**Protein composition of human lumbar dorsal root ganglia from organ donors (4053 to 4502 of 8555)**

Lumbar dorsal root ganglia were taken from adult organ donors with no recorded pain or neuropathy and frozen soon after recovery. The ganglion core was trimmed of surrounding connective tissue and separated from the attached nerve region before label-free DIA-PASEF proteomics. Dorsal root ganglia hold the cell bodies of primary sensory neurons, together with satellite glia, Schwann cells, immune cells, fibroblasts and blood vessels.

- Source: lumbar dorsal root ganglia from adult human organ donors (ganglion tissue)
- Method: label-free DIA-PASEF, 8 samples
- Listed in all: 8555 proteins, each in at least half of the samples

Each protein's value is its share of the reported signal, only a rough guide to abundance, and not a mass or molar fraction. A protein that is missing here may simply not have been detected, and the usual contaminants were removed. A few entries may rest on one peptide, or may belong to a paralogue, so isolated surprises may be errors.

AP-1 complex subunit sigma-1A (AP1S1): 24 ppm; Partner of Y14 and mago (PYM1): 24 ppm; Serum amyloid A-2 protein (SAA2): 24 ppm; WASH complex subunit 2C (WASHC2C): 24 ppm; Protein cereblon (CRBN): 24 ppm; Protein PRRC2A (PRRC2A): 24 ppm; Translation machinery-associated protein 7 (TMA7): 24 ppm; Mitochondrial import inner membrane translocase subunit Tim21 (TIMM21): 24 ppm; Mitogen-activated protein kinase kinase kinase kinase 2 (MAP4K2): 24 ppm; Vacuolar protein sorting-associated protein 33B (VPS33B): 23 ppm; Vacuolar protein sorting-associated protein 41 homolog (VPS41): 23 ppm; Smoothelin (SMTN): 23 ppm; SPATS2-like protein (SPATS2L): 23 ppm; TBC1 domain family member 13 (TBC1D13): 23 ppm; Mitochondrial potassium channel ATP-binding subunit (ABCB8): 23 ppm; ADP-ribosylation factor-like protein 15 (ARL15): 23 ppm; Double-stranded RNA-specific editase 1 (ADARB1): 23 ppm; Junctional adhesion molecule A (F11R): 23 ppm; Exosome RNA helicase MTR4 (MTREX): 23 ppm; Volume-regulated anion channel subunit LRRC8C (LRRC8C): 23 ppm; Proteasome assembly chaperone 1 (PSMG1): 23 ppm; Regulatory-associated protein of mTOR (RPTOR): 23 ppm; RILP-like protein 1 (RILPL1): 23 ppm; Histone deacetylase complex subunit SAP130 (SAP130): 23 ppm; H(+)/Cl(-) exchange transporter 7 (CLCN7): 23 ppm; Mechanosensitive cation channel TMEM63A (TMEM63A): 23 ppm; Attractin (ATRN): 23 ppm; Intercellular adhesion molecule 1 (ICAM1): 23 ppm.
Tubulin--tyrosine ligase (TTL): 23 ppm; Protein YIPF6 (YIPF6): 23 ppm; Small ribosomal subunit protein uS11m (MRPS11): 23 ppm; Bromodomain-containing protein 3 (BRD3): 23 ppm; CD302 antigen (CD302): 23 ppm; Serine/threonine-protein kinase TAO3 (TAOK3): 23 ppm; FYVE and coiled-coil domain-containing protein 1 (FYCO1): 23 ppm; LHFPL tetraspan subfamily member 6 protein (LHFPL6): 23 ppm; Microtubule cross-linking factor 1 (MTCL1): 23 ppm; Phospholipid transfer protein C2CD2L (C2CD2L): 23 ppm; Nucleoporin Nup43 (NUP43): 23 ppm; Transmembrane anterior posterior transformation protein 1 homolog (TAPT1): 23 ppm; Protein FAM162B (FAM162B): 23 ppm; Carboxy-terminal domain RNA polymerase II polypeptide A small phosphatase 1 (CTDSP1): 23 ppm; Endothelial protein C receptor (PROCR): 23 ppm; BTB/POZ domain-containing adapter for CUL3-mediated RhoA degradation protein 3 (KCTD10): 23 ppm; Protein FAM91A1 (FAM91A1): 23 ppm; Elongator complex protein 3 (ELP3): 23 ppm; Putative heat shock protein HSP 90-alpha A4 (HSP90AA4P): 23 ppm; Evolutionarily conserved signaling intermediate in Toll pathway, mitochondrial (ECSIT): 23 ppm; Tudor-interacting repair regulator protein (NUDT16L1): 23 ppm; Probable N-acetyltransferase 14 (NAT14): 23 ppm; Potassium/sodium hyperpolarization-activated cyclic nucleotide-gated channel 1 (HCN1): 23 ppm; Protein transport protein Sec24D (SEC24D): 23 ppm; Leucine-rich repeat flightless-interacting protein 1 (LRRFIP1): 23 ppm; C4b-binding protein beta chain (C4BPB): 23 ppm; NLR family member X1 (NLRX1): 23 ppm; Serine/threonine-protein kinase MARK2 (MARK2): 23 ppm.
SPARC-like protein 1 (SPARCL1): 23 ppm; Nuclease EXOG, mitochondrial (EXOG): 23 ppm; Intermembrane lipid transfer protein VPS13A (VPS13A): 23 ppm; Ubiquitin domain-containing protein 2 (UBTD2): 23 ppm; E3 ubiquitin-protein ligase makorin-2 (MKRN2): 23 ppm; Tetratricopeptide repeat protein 7B (TTC7B): 23 ppm; Protein MTSS 2 (MTSS2): 23 ppm; Splicing factor 45 (RBM17): 23 ppm; Thiamine pyrophosphokinase 1 (TPK1): 23 ppm; Rho guanine nucleotide exchange factor 40 (ARHGEF40): 23 ppm; Cyclin-dependent kinase 11B (CDK11B): 23 ppm; Refilin-A (RFLNA): 23 ppm; RalBP1-associated Eps domain-containing protein 1 (REPS1): 23 ppm; Bis(5'-adenosyl)-triphosphatase (FHIT): 23 ppm; Flap endonuclease 1 (FEN1): 23 ppm; Sodium-dependent phosphate transporter 2 (SLC20A2): 23 ppm; Phospholipid-transporting ATPase IA (ATP8A1): 23 ppm; Dolichyl-phosphate beta-glucosyltransferase (ALG5): 23 ppm; Focadhesin (FOCAD): 23 ppm; Centrin-2 (CETN2): 23 ppm; Tether containing UBX domain for GLUT4 (ASPSCR1): 23 ppm; Hypoxia-inducible factor 1-alpha inhibitor (HIF1AN): 23 ppm; Merlin (NF2): 23 ppm; Cartilage-associated protein (CRTAP): 23 ppm; RNA-binding protein 12B (RBM12B): 23 ppm; Cytosolic arginine sensor for mTORC1 subunit 1 (CASTOR1): 23 ppm; Ras-related C3 botulinum toxin substrate 3 (RAC3): 23 ppm; N-acetylgalactosamine-6-sulfatase (GALNS): 23 ppm.
Lipopolysaccharide-induced tumor necrosis factor-alpha factor (LITAF): 23 ppm; 5-hydroxymethyl-dUMP N-hydrolase (DNPH1): 23 ppm; Erbin (ERBIN): 23 ppm; Disabled homolog 2-interacting protein (DAB2IP): 23 ppm; Alanine aminotransferase 2 (GPT2): 23 ppm; Sulfite oxidase, mitochondrial (SUOX): 23 ppm; Acyl-coenzyme A diphosphatase FITM2 (FITM2): 23 ppm; Obscurin (OBSCN): 23 ppm; Phosphatidylinositol 3-kinase catalytic subunit type 3 (PIK3C3): 23 ppm; Constitutive coactivator of peroxisome proliferator-activated receptor gamma (FAM120B): 23 ppm; Protein N-terminal asparagine amidohydrolase (NTAN1): 23 ppm; Pleckstrin homology domain-containing family A member 6 (PLEKHA6): 23 ppm; Pescadillo homolog (PES1): 23 ppm; Nuclear pore complex protein Nup160 (NUP160): 23 ppm; Uncharacterized protein C1orf167 (C1orf167): 23 ppm; Volume-regulated anion channel subunit LRRC8A (LRRC8A): 23 ppm; Nuclear factor of activated T-cells, cytoplasmic 1 (NFATC1): 23 ppm; Embigin (EMB): 23 ppm; WAS protein family homolog 6 (WASH6P): 23 ppm; Conserved oligomeric Golgi complex subunit 7 (COG7): 23 ppm; Acyl-CoA-binding domain-containing protein 5 (ACBD5): 23 ppm; Pro-interleukin-16 (IL16): 23 ppm; Src kinase-associated phosphoprotein 2 (SKAP2): 23 ppm; NAD-dependent protein deacetylase sirtuin-3, mitochondrial (SIRT3): 23 ppm; Insulin-like growth factor-binding protein 3 (IGFBP3): 23 ppm; Isoaspartyl peptidase/L-asparaginase (ASRGL1): 23 ppm; Cytochrome P450 4X1 (CYP4X1): 22 ppm; Peptidyl-prolyl cis-trans isomerase FKBP7 (FKBP7): 22 ppm.
Syndetin (VPS50): 22 ppm; VPS10 domain-containing receptor SorCS1 (SORCS1): 22 ppm; Arfaptin-2 (ARFIP2): 22 ppm; Zinc finger Ran-binding domain-containing protein 2 (ZRANB2): 22 ppm; T-cell immunomodulatory protein (ITFG1): 22 ppm; Protein odr-4 homolog (ODR4): 22 ppm; DNA-directed RNA polymerase I subunit RPA43 (POLR1F): 22 ppm; EKC/KEOPS complex subunit TP53RK (TP53RK): 22 ppm; KxDL motif-containing protein 1 (KXD1): 22 ppm; pre-rRNA 2'-O-ribose RNA methyltransferase FTSJ3 (FTSJ3): 22 ppm; Signal-induced proliferation-associated 1-like protein 2 (SIPA1L2): 22 ppm; P-selectin glycoprotein ligand 1 (SELPLG): 22 ppm; Galectin-8 (LGALS8): 22 ppm; La-related protein 4B (LARP4B): 22 ppm; Melanoma-associated antigen D4 (MAGED4): 22 ppm; CUGBP Elav-like family member 1 (CELF1): 22 ppm; Interferon regulatory factor 9 (IRF9): 22 ppm; Retinol-binding protein 1 (RBP1): 22 ppm; Monocarboxylate transporter 8 (SLC16A2): 22 ppm; Butyrophilin subfamily 3 member A2 (BTN3A2): 22 ppm; C5a anaphylatoxin chemotactic receptor 1 (C5AR1): 22 ppm; Transcription initiation factor IIA subunit 2 (GTF2A2): 22 ppm; Low affinity immunoglobulin gamma Fc region receptor II-b (FCGR2B): 22 ppm; Nesprin-1 (SYNE1): 22 ppm; Ergosterol biosynthetic protein 28 homolog (ERG28): 22 ppm; Tumor protein D53 (TPD52L1): 22 ppm; Polyadenylate-binding protein 2 (PABPN1): 22 ppm; Immunoglobulin heavy variable 1-2 (IGHV1-2): 22 ppm.
Deoxycytidylate deaminase (DCTD): 22 ppm; Ubiquitin-conjugating enzyme E2 R2 (UBE2R2): 22 ppm; Non-lysosomal glucosylceramidase (GBA2): 22 ppm; VWFA and cache domain-containing protein 1 (CACHD1): 22 ppm; Syntaxin-6 (STX6): 22 ppm; CD177 antigen (CD177): 22 ppm; Transcription factor BTF3 homolog 4 (BTF3L4): 22 ppm; Ubiquitin-conjugating enzyme E2 H (UBE2H): 22 ppm; WD repeat domain phosphoinositide-interacting protein 1 (WIPI1): 22 ppm; Cytohesin-4 (CYTH4): 22 ppm; Polypeptide N-acetylgalactosaminyltransferase 17 (GALNT17): 22 ppm; Exosome complex exonuclease RRP44 (DIS3): 22 ppm; ADP-ribosylhydrolase ARH1 (ADPRH): 22 ppm; Netrin-4 (NTN4): 22 ppm; Delta(24)-sterol reductase (DHCR24): 22 ppm; Gamma-parvin (PARVG): 22 ppm; Thrombospondin type-1 domain-containing protein 7A (THSD7A): 22 ppm; Glucose-6-phosphate exchanger SLC37A4 (SLC37A4): 22 ppm; SR-related and CTD-associated factor 4 (SCAF4): 22 ppm; Zinc finger CCCH domain-containing protein 15 (ZC3H15): 22 ppm; Cyclin-G-associated kinase (GAK): 22 ppm; Spermatogenesis-associated protein 13 (SPATA13): 22 ppm; Gamma-interferon-inducible lysosomal thiol reductase (IFI30): 22 ppm; Paired amphipathic helix protein Sin3a (SIN3A): 22 ppm; Tripartite motif-containing protein 67 (TRIM67): 22 ppm; F-box-like/WD repeat-containing protein TBL1XR1 (TBL1XR1): 22 ppm; WASH complex subunit 3 (WASHC3): 22 ppm; mRNA turnover protein 4 homolog (MRTO4): 22 ppm.
Trafficking protein particle complex subunit 13 (TRAPPC13): 22 ppm; Malonyl-CoA decarboxylase, mitochondrial (MLYCD): 22 ppm; Endoplasmic reticulum-Golgi intermediate compartment protein 2 (ERGIC2): 22 ppm; RNA-binding protein 42 (RBM42): 22 ppm; Immunoglobulin heavy variable 3-72 (IGHV3-72): 22 ppm; Microfibrillar-associated protein 1 (MFAP1): 22 ppm; E3 ubiquitin-protein ligase SHPRH (SHPRH): 22 ppm; Glutamate carboxypeptidase 2 (FOLH1): 22 ppm; Serine/threonine-protein kinase N2 (PKN2): 22 ppm; Immunoglobulin lambda variable 5-39 (IGLV5-39): 22 ppm; ADP-ribose pyrophosphatase, mitochondrial (NUDT9): 22 ppm; Pyridine nucleotide-disulfide oxidoreductase domain-containing protein 2 (PYROXD2): 22 ppm; Dual specificity mitogen-activated protein kinase kinase 6 (MAP2K6): 22 ppm; Large ribosomal subunit protein bL19m (MRPL19): 22 ppm; Trafficking protein particle complex subunit 1 (TRAPPC1): 22 ppm; Small ribosomal subunit protein eS4, Y isoform 1 (RPS4Y1): 22 ppm; ADP-ribose glycohydrolase MACROD1 (MACROD1): 22 ppm; DENN domain-containing protein 10 (DENND10): 22 ppm; SNW domain-containing protein 1 (SNW1): 22 ppm; Threonine synthase-like 1 (THNSL1): 22 ppm; DNA-directed RNA polymerases I and III subunit RPAC1 (POLR1C): 22 ppm; Guanine nucleotide-binding protein subunit beta-5 (GNB5): 22 ppm; Cytochrome P450 2J2 (CYP2J2): 22 ppm; Oxygen-dependent coproporphyrinogen-III oxidase, mitochondrial (CPOX): 22 ppm; Atypical kinase COQ8A, mitochondrial (COQ8A): 22 ppm; Sodium-coupled neutral amino acid symporter 2 (SLC38A2): 22 ppm; A-kinase anchor protein 8 (AKAP8): 22 ppm; Laminin subunit gamma-3 (LAMC3): 22 ppm.
Ubiquinol-cytochrome c reductase complex assembly factor 2 (UQCC2): 22 ppm; Large ribosomal subunit protein uL10m (MRPL10): 22 ppm; Methionine aminopeptidase 1 (METAP1): 22 ppm; Cyclin-K (CCNK): 22 ppm; Macrophage scavenger receptor types I and II (MSR1): 22 ppm; Tubulin-specific chaperone E (TBCE): 22 ppm; Spectrin beta chain, non-erythrocytic 2 (SPTBN2): 22 ppm; Ubiquitin conjugation factor E4 B (UBE4B): 22 ppm; Coronin-6 (CORO6): 22 ppm; Collectin-12 (COLEC12): 22 ppm; RUN domain-containing protein 3A (RUNDC3A): 22 ppm; StAR-related lipid transfer protein 13 (STARD13): 22 ppm; Mini-chromosome maintenance complex-binding protein (MCMBP): 22 ppm; Frizzled-2 (FZD2): 22 ppm; GA-binding protein alpha chain (GABPA): 22 ppm; Small COPII coat GTPase SAR1B (SAR1B): 22 ppm; Aspartate--tRNA ligase, mitochondrial (DARS2): 22 ppm; Syntaxin-binding protein 6 (STXBP6): 22 ppm; Vasorin (VASN): 22 ppm; Serine/arginine-rich splicing factor 11 (SRSF11): 22 ppm; Serine/threonine-protein phosphatase 4 catalytic subunit (PPP4C): 22 ppm; WD repeat-containing protein 37 (WDR37): 22 ppm; Protein MON2 homolog (MON2): 22 ppm; Golgi to ER traffic protein 4 homolog (GET4): 22 ppm; Parafibromin (CDC73): 22 ppm; Cleavage and polyadenylation specificity factor subunit 2 (CPSF2): 22 ppm; Actin-binding LIM protein 3 (ABLIM3): 22 ppm; Cytochrome c oxidase assembly protein COX20, mitochondrial (COX20): 22 ppm.
Negative elongation factor B (NELFB): 21 ppm; Leukocyte immunoglobulin-like receptor subfamily A member 3 (LILRA3): 21 ppm; Testican-2 (SPOCK2): 21 ppm; Nondiscriminating glutamyl-tRNA synthetase EARS2, mitochondrial (EARS2): 21 ppm; Glia maturation factor gamma (GMFG): 21 ppm; Receptor-type tyrosine-protein phosphatase F (PTPRF): 21 ppm; Insulin-like growth factor-binding protein 6 (IGFBP6): 21 ppm; Nectin-1 (NECTIN1): 21 ppm; Deoxyribonuclease TATDN1 (TATDN1): 21 ppm; Dipeptidyl peptidase 9 (DPP9): 21 ppm; Protein phosphatase 1 regulatory subunit 12B (PPP1R12B): 21 ppm; TBC1 domain family member 4 (TBC1D4): 21 ppm; 14 kDa phosphohistidine phosphatase (PHPT1): 21 ppm; GTP-binding protein 4 (GTPBP4): 21 ppm; Small ubiquitin-related modifier 3 (SUMO3): 21 ppm; Neurofibromin (NF1): 21 ppm; Methylsterol monooxygenase 1 (MSMO1): 21 ppm; Negative elongation factor E (NELFE): 21 ppm; Solute carrier family 12 member 9 (SLC12A9): 21 ppm; Junctional cadherin 5-associated protein (JCAD): 21 ppm; Vesicle transport protein SEC20 (BNIP1): 21 ppm; Tectonic-like complex member MKS1 (MKS1): 21 ppm; SAM and SH3 domain-containing protein 3 (SASH3): 21 ppm; Protein TMED8 (TMED8): 21 ppm; Norrin (NDP): 21 ppm; Methylosome subunit pICln (CLNS1A): 21 ppm; Interferon-induced transmembrane protein 3 (IFITM3): 21 ppm; Integrator complex subunit 1 (INTS1): 21 ppm.
Protein TANC1 (TANC1): 21 ppm; Exosome complex component RRP4 (EXOSC2): 21 ppm; Protein YIPF5 (YIPF5): 21 ppm; N-acetylglucosamine-1-phosphotransferase subunit gamma (GNPTG): 21 ppm; Coiled-coil domain-containing protein 127 (CCDC127): 21 ppm; Ceramide synthase 5 (CERS5): 21 ppm; E3 ubiquitin-protein ligase DTX3L (DTX3L): 21 ppm; Telomeric repeat-binding factor 2-interacting protein 1 (TERF2IP): 21 ppm; BRISC and BRCA1-A complex member 2 (BABAM2): 21 ppm; Origin recognition complex subunit 2 (ORC2): 21 ppm; Protein BUD31 homolog (BUD31): 21 ppm; 1-acyl-sn-glycerol-3-phosphate acyltransferase delta (AGPAT4): 21 ppm; Protein O-mannosyl-transferase TMTC3 (TMTC3): 21 ppm; UDP-N-acetylhexosamine pyrophosphorylase (UAP1): 21 ppm; Uncharacterized protein KIAA0408 (KIAA0408): 21 ppm; Leucine zipper putative tumor suppressor 2 (LZTS2): 21 ppm; Telomerase RNA component interacting RNase (TRIR): 21 ppm; TBC1 domain family member 23 (TBC1D23): 21 ppm; Neogenin (NEO1): 21 ppm; Stonin-1 (STON1): 21 ppm; Zinc finger FYVE domain-containing protein 21 (ZFYVE21): 21 ppm; Protein argonaute-2 (AGO2): 21 ppm; Phosphatidylinositol 3,4,5-trisphosphate 5-phosphatase 2 (INPPL1): 21 ppm; Putative inactive carboxylesterase 4 (CES1P1): 21 ppm; Ubiquitin carboxyl-terminal hydrolase 4 (USP4): 21 ppm; Magnesium-dependent phosphatase 1 (MDP1): 21 ppm; SLC35A4: 21 ppm; Ubiquitin-conjugating enzyme E2 G2 (UBE2G2): 21 ppm.
Nuclear pore complex protein Nup88 (NUP88): 21 ppm; Nucleoporin NUP35 (NUP35): 21 ppm; PDZ domain-containing protein GIPC1 (GIPC1): 21 ppm; Bargin (BARGIN): 21 ppm; Leucine-rich repeat and calponin homology domain-containing protein 4 (LRCH4): 21 ppm; Neutrophil elastase (ELANE): 21 ppm; Protein canopy homolog 3 (CNPY3): 21 ppm; Coiled-coil domain-containing protein 90B, mitochondrial (CCDC90B): 21 ppm; Exosome complex component RRP43 (EXOSC8): 21 ppm; Histone-lysine N-methyltransferase SETD2 (SETD2): 21 ppm; Fibroblast growth factor 13 (FGF13): 21 ppm; SLIT and NTRK-like protein 2 (SLITRK2): 21 ppm; Transcription elongation factor SPT6 (SUPT6H): 21 ppm; Solute carrier family 66 member 2 (SLC66A2): 21 ppm; Protein spinster homolog 1 (SPNS1): 21 ppm; Microfibrillar-associated protein 2 (MFAP2): 21 ppm; Gem-associated protein 5 (GEMIN5): 21 ppm; Rho GTPase-activating protein 45 (ARHGAP45): 21 ppm; Apolipoprotein C-I (APOC1): 21 ppm; Tyrosine-protein kinase Lyn (LYN): 21 ppm; Protein NipSnap homolog 3B (NIPSNAP3B): 21 ppm; EKC/KEOPS complex subunit GON7 (GON7): 21 ppm; BLOC-2 complex member HPS3 (HPS3): 21 ppm; Nucleoporin Nup37 (NUP37): 21 ppm; Palmitoyltransferase ZDHHC13 (ZDHHC13): 21 ppm; Copper homeostasis protein cutC homolog (CUTC): 21 ppm; Vesicle transport protein USE1 (USE1): 21 ppm; Sodium/myo-inositol cotransporter (SLC5A3): 21 ppm.
Dynein axonemal assembly factor 10 (DNAAF10): 21 ppm; Actin-binding LIM protein 2 (ABLIM2): 21 ppm; FMR1-interacting protein NUFIP2 (NUFIP2): 21 ppm; Cell adhesion molecule CEACAM20 (CEACAM20): 21 ppm; Rho guanine nucleotide exchange factor 25 (ARHGEF25): 21 ppm; Protein unc-93 homolog B1 (UNC93B1): 21 ppm; Histone PARylation factor 1 (HPF1): 21 ppm; Translation initiation factor IF-2, mitochondrial (MTIF2): 21 ppm; UDP-N-acetylhexosamine pyrophosphorylase-like protein 1 (UAP1L1): 21 ppm; E3 ubiquitin-protein ligase BRE1A (RNF20): 21 ppm; CD276 antigen (CD276): 21 ppm; Solute carrier family 2, facilitated glucose transporter member 6 (SLC2A6): 21 ppm; Alpha-mannosidase 2 (MAN2A1): 21 ppm; Caspase recruitment domain-containing protein 16 (CARD16): 21 ppm; RNA helicase aquarius (AQR): 21 ppm; Cholinephosphotransferase 1 (CHPT1): 21 ppm; DNA ligase 3 (LIG3): 21 ppm; Interferon-induced 35 kDa protein (IFI35): 21 ppm; Pleiotropic regulator 1 (PLRG1): 21 ppm; Activating signal cointegrator 1 complex subunit 3 (ASCC3): 21 ppm; Ras-related protein R-Ras2 (RRAS2): 21 ppm; Ephrin-B2 (EFNB2): 21 ppm; Beclin-1 (BECN1): 21 ppm; Melanoma inhibitory activity protein 2 (MIA2): 21 ppm; Lys-63-specific deubiquitinase BRCC36 (BRCC3): 21 ppm; Charged multivesicular body protein 7 (CHMP7): 21 ppm; Neuromodulin (GAP43): 21 ppm; E3 ubiquitin-protein ligase ARIH1 (ARIH1): 21 ppm.
Coiled-coil domain-containing protein 25 (CCDC25): 21 ppm; N-alpha-acetyltransferase 35, NatC auxiliary subunit (NAA35): 21 ppm; Pumilio homolog 1 (PUM1): 21 ppm; Dipeptidyl peptidase 8 (DPP8): 21 ppm; Arf-GAP with GTPase, ANK repeat and PH domain-containing protein 3 (AGAP3): 21 ppm; Dedicator of cytokinesis protein 10 (DOCK10): 21 ppm; Leydig cell tumor 10 kDa protein homolog (C19orf53): 21 ppm; ATP synthase mitochondrial F1 complex assembly factor 2 (ATPAF2): 21 ppm; Tumor necrosis factor alpha-induced protein 2 (TNFAIP2): 21 ppm; Actin nucleation-promoting factor WAS (WAS): 21 ppm; Ubiquitin-like protein 3 (UBL3): 21 ppm; START domain-containing protein 10 (STARD10): 21 ppm; Retinoic acid receptor responder protein 2 (RARRES2): 21 ppm; PH-interacting protein (PHIP): 21 ppm; Partitioning defective 3 homolog (PARD3): 21 ppm; Small ribosomal subunit protein uS3m (MRPS24): 21 ppm; Histone-lysine N-methyltransferase SMYD3 (SMYD3): 20 ppm; Apolipoprotein A-II (APOA2): 20 ppm; PHD and RING finger domain-containing protein 1 (PHRF1): 20 ppm; Immunoglobulin kappa variable 6D-21 (IGKV6D-21): 20 ppm; Exosome complex component RRP45 (EXOSC9): 20 ppm; Protein mono-ADP-ribosyltransferase PARP14 (PARP14): 20 ppm; Cell growth-regulating nucleolar protein (LYAR): 20 ppm; Neuronal-specific septin-3 (SEPTIN3): 20 ppm; Rho guanine nucleotide exchange factor 11 (ARHGEF11): 20 ppm; Mitoguardin 1 (MIGA1): 20 ppm; Protein FAM8A1 (FAM8A1): 20 ppm; Survival motor neuron protein (SMN1): 20 ppm.
E3 ubiquitin-protein ligase SMURF1 (SMURF1): 20 ppm; Cohesin subunit SA-2 (STAG2): 20 ppm; Ras-related protein Rab-22A (RAB22A): 20 ppm; PDZ domain-containing protein 11 (PDZD11): 20 ppm; Inositol hexakisphosphate and diphosphoinositol-pentakisphosphate kinase 1 (PPIP5K1): 20 ppm; Phosphatidylglycerophosphatase and protein-tyrosine phosphatase 1 (PTPMT1): 20 ppm; Claudin domain-containing protein 1 (CLDND1): 20 ppm; Golgi membrane protein 1 (GOLM1): 20 ppm; Nuclear factor 1 X-type (NFIX): 20 ppm; Protein phosphatase 1 regulatory subunit 1C (PPP1R1C): 20 ppm; DnaJ homolog subfamily C member 9 (DNAJC9): 20 ppm; THO complex subunit 2 (THOC2): 20 ppm; Armadillo repeat-containing X-linked protein 2 (ARMCX2): 20 ppm; 1-acyl-sn-glycerol-3-phosphate acyltransferase epsilon (AGPAT5): 20 ppm; DBH-like monooxygenase protein 1 (MOXD1): 20 ppm; Death-inducer obliterator 1 (DIDO1): 20 ppm; Ubiquitin carboxyl-terminal hydrolase 19 (USP19): 20 ppm; Calmin (CLMN): 20 ppm; Huntingtin-interacting protein K (HYPK): 20 ppm; Protein EFR3 homolog A (EFR3A): 20 ppm; Mitochondrial inner membrane m-AAA protease component paraplegin (SPG7): 20 ppm; TBC1 domain family member 22A (TBC1D22A): 20 ppm; Ras-associated and pleckstrin homology domains-containing protein 1 (RAPH1): 20 ppm; SEC14 domain and spectrin repeat-containing protein 1 (SESTD1): 20 ppm; Sphingomyelin phosphodiesterase 4 (SMPD4): 20 ppm; Synaptosomal-associated protein 25 (SNAP25): 20 ppm; Sarcolemmal membrane-associated protein (SLMAP): 20 ppm; Large ribosomal subunit protein uL11m (MRPL11): 20 ppm.
Opioid growth factor receptor-like protein 1 (OGFRL1): 20 ppm; Large ribosomal subunit protein mL40 (MRPL40): 20 ppm; Transient receptor potential cation channel subfamily M member 7 (TRPM7): 20 ppm; RalBP1-associated Eps domain-containing protein 2 (REPS2): 20 ppm; Tubulin alpha chain-like 3 (TUBAL3): 20 ppm; 5'-nucleotidase domain-containing protein 2 (NT5DC2): 20 ppm; Biotin--protein ligase (HLCS): 20 ppm; Transducin beta-like protein 3 (TBL3): 20 ppm; Apoptosis regulator Bcl-2 (BCL2): 20 ppm; Ras-related protein Rab-6B (RAB6B): 20 ppm; NCK-interacting protein with SH3 domain (NCKIPSD): 20 ppm; Protein sidekick-2 (SDK2): 20 ppm; Zinc finger C3HC-type protein 1 (ZC3HC1): 20 ppm; Diacylglycerol kinase alpha (DGKA): 20 ppm; Cohesin subunit SA-1 (STAG1): 20 ppm; Proteasome assembly chaperone 2 (PSMG2): 20 ppm; Mid1-interacting protein 1 (MID1IP1): 20 ppm; Coagulation factor XI (F11): 20 ppm; Oxysterol-binding protein-related protein 7 (OSBPL7): 20 ppm; Plexin-D1 (PLXND1): 20 ppm; TGF-beta-activated kinase 1 and MAP3K7-binding protein 1 (TAB1): 20 ppm; Small ribosomal subunit protein bS16m (MRPS16): 20 ppm; ATP synthase F(0) complex subunit j, mitochondrial (ATP5MJ): 20 ppm; Guanine nucleotide-binding protein-like 3 (GNL3): 20 ppm; G-patch domain and KOW motifs-containing protein (GPKOW): 20 ppm; ADAMTS-like protein 4 (ADAMTSL4): 20 ppm; F-BAR domain only protein 2 (FCHO2): 20 ppm; Proton-coupled zinc antiporter SLC30A1 (SLC30A1): 20 ppm.
ADP-ribosylation factor-like protein 5A (ARL5A): 20 ppm; Interleukin-6 receptor subunit beta (IL6ST): 20 ppm; Exosome complex component RRP46 (EXOSC5): 20 ppm; DBIRD complex subunit ZNF326 (ZNF326): 20 ppm; Regulator of MON1-CCZ1 complex (RMC1): 20 ppm; tRNA (uracil-5-)-methyltransferase homolog A (TRMT2A): 20 ppm; Threonine--tRNA ligase, mitochondrial (TARS2): 20 ppm; Mitochondrial potassium channel (CCDC51): 20 ppm; Small ribosomal subunit protein mS40 (MRPS18B): 20 ppm; Ribonuclease H2 subunit C (RNASEH2C): 20 ppm; Tyrosine-protein phosphatase non-receptor type 12 (PTPN12): 20 ppm; TSC22 domain family protein 1 (TSC22D1): 20 ppm; 8-oxo-dGDP phosphatase NUDT18 (NUDT18): 20 ppm; Ral GTPase-activating protein subunit alpha-1 (RALGAPA1): 20 ppm; Bis(monoacylglycero)phosphate synthase CLN5 (CLN5): 20 ppm; Ciliary neurotrophic factor (CNTF): 20 ppm; AP-3 complex subunit sigma-2 (AP3S2): 20 ppm; 5'-AMP-activated protein kinase catalytic subunit alpha-2 (PRKAA2): 20 ppm; BAG family molecular chaperone regulator 5 (BAG5): 20 ppm; Methylmalonyl-CoA epimerase, mitochondrial (MCEE): 20 ppm; Rho guanine nucleotide exchange factor 37 (ARHGEF37): 20 ppm; Serine/threonine-protein phosphatase 2B catalytic subunit gamma isoform (PPP3CC): 20 ppm; Inner nuclear membrane protein Man1 (LEMD3): 20 ppm; Cullin-7 (CUL7): 20 ppm; Complex I intermediate-associated protein 30, mitochondrial (NDUFAF1): 20 ppm; Dehydrogenase/reductase SDR family member 1 (DHRS1): 20 ppm; Cell division cycle protein 16 homolog (CDC16): 20 ppm; Chromatin modification-related protein MEAF6 (MEAF6): 20 ppm.
tRNA (guanine(37)-N(1))-methyltransferase (TRMT5): 20 ppm; HLA class II histocompatibility antigen, DM beta chain (HLA-DMB): 20 ppm.